== NDC80 (NDC80 kinetochore complex component), Chlorocebus sabaeus ==

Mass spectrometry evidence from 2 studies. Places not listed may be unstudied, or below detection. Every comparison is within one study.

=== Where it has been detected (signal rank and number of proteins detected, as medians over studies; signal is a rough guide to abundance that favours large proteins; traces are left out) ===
• COS-7 cells; no. 3600 of 7900 (1 study)
• Vero E6 cells; no. 3600 of 6100 (1 study)
• Vero E6 cells (Chlorocebus sabaeus with Severe acute respiratory syndrome coronavirus 2); no. 3800 of 6100 (1 study)